# Homo sapiens ZKSCAN4 (Zinc finger protein with KRAB and SCAN domains 4) [Q969J2]

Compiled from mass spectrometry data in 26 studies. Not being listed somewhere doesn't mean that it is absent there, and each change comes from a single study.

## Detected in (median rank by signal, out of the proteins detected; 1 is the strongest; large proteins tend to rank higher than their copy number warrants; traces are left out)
* D283 Med cells  #4100 of 9600 (1 study)
* HEK293 cells  #4700 of 9600 (2 studies, 3400 to 6000)
* KBM-7 cells  #4900 of 7500 (1 study)
* skin tumor  #4500 of 6500 (1 study)
* LS180 cells  #6200 of 11000 (1 study)
* induced pluripotent stem cells  #5400 of 8000 (1 study)
* BT-20 cells  #5600 of 8100 (1 study)
* Merkel cell carcinoma xenograft tumor (Homo sapiens with Mus musculus)  #6900 of 11000 (1 study)

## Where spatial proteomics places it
* nucleus  NCI-H1568 cells, NCI-H1975 cells, NCI-H727 cells, Flp-In 293 cells, HEK293 cells
* high-density nucleosol, including ribosome  HCC827 cells, NCI-H322 cells

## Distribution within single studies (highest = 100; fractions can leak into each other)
* autonomic ganglia cancer cell lines 100, haematopoietic and lymphoid cancer cell lines 77, bone cancer cell lines 73, esophagus cancer cell lines 65, down to pleura cancer cell lines 23

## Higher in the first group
* human A375 melanoma cells; gemcitabine plus JNK-IN-8 vs gemcitabine alone: 1.6-fold (n=3)
* human A375 melanoma cells; vemurafenib (24 h) vs untreated: 1.8-fold (n=3)
* H9 human embryonic stem cells differentiating into induced neurons by NGN2 induction; day 4 vs day 0 of neuronal differentiation: 1.3-fold (n=2)
* H9 human embryonic stem cells differentiating into induced neurons by NGN2 induction; day 12 vs day 0 of neuronal differentiation: 1.3-fold (n=2)
* human Ff-I01 iPSCs differentiated into hepatocyte-like cells in 2D culture; day 7 of differentiation vs day 0 iPSCs: 2-fold (n=3)
* human Ff-I01 iPSCs differentiated into hepatocyte-like cells in 2D culture; day 11 of differentiation vs day 0 iPSCs: 2-fold (n=3)
* human naive pluripotent stem cells differentiated in 2D culture toward trophectoderm; 2% DMSO vs N2B27 medium without DMSO: 2.2-fold

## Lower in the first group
* human A375 melanoma cells; gemcitabine (20 nM, 24 h) vs untreated: 2.1-fold (n=3)
* human HEK293T cells; chronic heat stress 39 °C for 4 days vs 37 °C, Hsp90α knockout: 1.7-fold (n=3)
* H9 human embryonic stem cells differentiating into induced neurons by NGN2 induction; day 1 vs day 0 of neuronal differentiation: 1.3-fold (n=2)
* human induced pluripotent stem cells differentiated into keratinocytes in culture; passage 0 vs day 17 of differentiation: 1.7-fold (n=5)

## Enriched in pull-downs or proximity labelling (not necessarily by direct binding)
* streptavidin pull-downs from human HEK293 cells; EHMT2-BirA*Flag pull-down vs BirA*Flag alone: 7.7-fold (n=3)
* streptavidin pull-downs from human HEK293 cells; tLT330-BirA*Flag pull-down vs BirA*Flag alone: 3-fold (n=3)
* anti-FLAG pull-downs from human HEK293T cells; FLAG-SCRIB pull-down vs control pull-down: 34-fold (n=9)
* streptavidin pull-downs from human HEK293T cells transiently expressing BirA* fusion proteins; BirA*-CoREST1 pull-down vs BirA*-NLS: 2.2-fold (n=3)
* streptavidin pull-downs of biotinylated proteins from human HEK293T cells; N-terminal BirA-PAX3-FOXO1 proximity labelling vs BirA alone: 3.5-fold (n=4)
* streptavidin pull-downs of biotinylated proteins from human HEK293T cells; C-terminal BirA-PAX3-FOXO1 proximity labelling vs BirA alone: 4.2-fold (n=4)
* streptavidin pull-downs of BioID fusions from human LNCaP cells; FOXA1-BioID vs GFP-BioID: quantified only in FOXA1 bait (n=3)
* neutravidin pull-downs of biotinylated proteins from human NB4 cells expressing BirA ligase; C/EBPα p42-BirA vs BirA alone: 5.8-fold (n=8)
* neutravidin pull-downs of biotinylated proteins from human NB4 cells expressing BirA ligase; C/EBPα p30-BirA vs BirA alone: 5-fold (n=4)

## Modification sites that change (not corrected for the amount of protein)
* S44 phosphorylation (Q969J2): human DLD-1 cells; 10% serum (10 min) vs untreated: 25-fold lower (n=4)